**Homo sapiens UBE3D (E3 ubiquitin-protein ligase E3D)**

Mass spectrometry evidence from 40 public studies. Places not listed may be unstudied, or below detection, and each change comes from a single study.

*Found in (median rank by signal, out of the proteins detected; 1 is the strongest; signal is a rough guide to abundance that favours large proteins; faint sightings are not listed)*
  SCaBER cells  no. 820 of 5400 (1 study)
  germinal vesicle oocytes  no. 2100 of 6000 (1 study)
  2-cell embryo  no. 2600 of 6100 (1 study)
  HEK293 Flp-In cells  no. 3200 of 8400 (1 study)
  MOLM-13 cells  no. 2200 of 3800 (1 study)
  Flp-In 293 cells  no. 3700 of 7700 (1 study)
  Merkel cell carcinoma xenograft tumor (Homo sapiens with Mus musculus)  no. 4800 of 11000 (1 study)
  MDA-MB-468 cells  no. 4800 of 11000 (1 study)
  SK-MEL-28 cells  no. 5300 of 11000 (1 study)
  Huh7 cells  no. 5400 of 11000 (1 study)
  embryonic stem cells  no. 4800 of 8100 (2 studies, 4500 to 5200)
  K562 cells  no. 4700 of 7100 (5 studies, 1500 to 4900)
  HEK293T cells  no. 5000 of 7800 (3 studies, 4800 to 5700)
  induced pluripotent stem cells  no. 5100 of 7900 (8 studies, middle half 4900 to 5300)
  HAP1 cells  no. 5200 of 8000 (2 studies, 4800 to 5700)
  HEK293 cells  no. 5500 of 8700 (3 studies, 5000 to 5600)
  JJN-3 cells  no. 5500 of 8400 (1 study)
  foreskin fibroblasts  no. 5800 of 9000 (1 study)
  embryoid bodies  no. 6000 of 9500 (1 study)
  LS180 cells  no. 6600 of 11000 (1 study)
  lymphoma cell lines  no. 6200 of 9100 (1 study)
  HCT116 cells  no. 7200 of 11000 (1 study)

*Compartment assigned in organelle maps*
  cytosol  NCI-H2009 cells, NCI-H727 cells, HEK293 cells

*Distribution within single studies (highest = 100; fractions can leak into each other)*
  MDA-MB-468 cells 100, BT-549 cells 80, MDA-MB-231 cells 75, HCC1599 cells 74, down to HCC1937 cells 42

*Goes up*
  iPSC 201B7 vs parental dermal fibroblasts, in human induced pluripotent stem cells 201B7 vs human dermal fibroblasts HDF1388 in culture: 5.8x (n=3)
  large cell neuroendocrine carcinoma vs adenocarcinoma, in early-stage non-small cell lung cancer tumours: 1.5x (n=10)

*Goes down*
  gefitinib (48 h) vs untreated, both with BCL6 siRNA, in human A431 epidermoid carcinoma cells: 1.4x (n=3)
  embryoid body differentiation vs undifferentiated stem cells, in embryoid bodies differentiated from human HS980 embryonic stem cells vs human HS980 embryonic stem cells: 1.4x (n=3)
  DMAC1 knockout vs wild type, in human HEK293T cells: 1.5x (n=3)
  PHD2 and GSTP1 double knockout vs control, in human HT29 colorectal cancer cells: 2.3x (n=3)
  day 2 vs day 0 of neuronal differentiation, in H9 human embryonic stem cells differentiating into induced neurons by NGN2 induction: 1.6x (n=2)
  day 4 vs day 0 of neuronal differentiation, in H9 human embryonic stem cells differentiating into induced neurons by NGN2 induction: 2x (n=2)
  day 6 vs day 0 of neuronal differentiation, in H9 human embryonic stem cells differentiating into induced neurons by NGN2 induction: 2x (n=2)
  day 8 vs day 0 of neuronal differentiation, in H9 human embryonic stem cells differentiating into induced neurons by NGN2 induction: 1.9x (n=2); this study has 2 more such comparisons
  day 7 of neuronal induction vs undifferentiated iPSCs, in human iPSC-derived cells carrying doxycycline-inducible NGN2, cultured feeder-free: 1.9x (n=3)
  day 14 of neuronal induction vs undifferentiated iPSCs, in human iPSC-derived cells carrying doxycycline-inducible NGN2, cultured feeder-free: 1.9x (n=3)
  day 60 vs day 5 of maturation, wild type, in human iPSC-derived cardiomyocytes: quantified only in WT day 5 (n=3)
  day 60 vs day 5 of maturation, cTnC D65A mutant, in human iPSC-derived cardiomyocytes: quantified only in D65A day 5 (n=3)
  iPSC-derived endothelial cells (day 21) vs undifferentiated iPSCs, in human iPSC-derived endothelial cells vs human induced pluripotent stem cells: 5.1x (n=3)
  day 17 of differentiation vs day 0, in human induced pluripotent stem cells differentiated into keratinocytes in culture: 5.6x (n=5)
  day 3 of neuronal differentiation vs undifferentiated iPSCs, in human KOLF2.1J iPSCs differentiated into neurons in culture: 1.5x (n=5)
  day 7 of neuronal differentiation vs undifferentiated iPSCs, in human KOLF2.1J iPSCs differentiated into neurons in culture: 2.2x (n=5)
  day 10 of neuronal differentiation vs undifferentiated iPSCs, in human KOLF2.1J iPSCs differentiated into neurons in culture: 2.1x (n=5)
  day 14 of neuronal differentiation vs undifferentiated iPSCs, in human KOLF2.1J iPSCs differentiated into neurons in culture: 2x (n=5); this study has 2 more such comparisons
  day 7 of differentiation vs day 0 iPSCs, in human Ff-I01 iPSCs differentiated into hepatocyte-like cells in 2D culture: 2.2x (n=3)
  day 9 of differentiation vs day 0 iPSCs, in human Ff-I01 iPSCs differentiated into hepatocyte-like cells in 2D culture: 2.9x (n=3)
  day 11 of differentiation vs day 0 iPSCs, in human Ff-I01 iPSCs differentiated into hepatocyte-like cells in 2D culture: 3.3x (n=3)
  day 13 of differentiation vs day 0 iPSCs, in human Ff-I01 iPSCs differentiated into hepatocyte-like cells in 2D culture: 4.1x (n=3); this study has 2 more such comparisons
  TGF-β1 (10 days) vs untreated, in human MCF10A cells: 1.5x (n=2)
  hypoxia vs normoxia, both at pH 6.4, in human SW1222 colorectal cancer cells: 1.8x (n=3)
  acidic pH 6.4 vs pH 7.4, both in hypoxia, in human SW1222 colorectal cancer cells: 1.6x (n=3)

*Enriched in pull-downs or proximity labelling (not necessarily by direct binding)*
  FLAG-USP19 pull-down vs FLAG-MXRA8 pull-down, in anti-FLAG pull-downs from human HEK293T cells: quantified only in USP19 bait (n=4)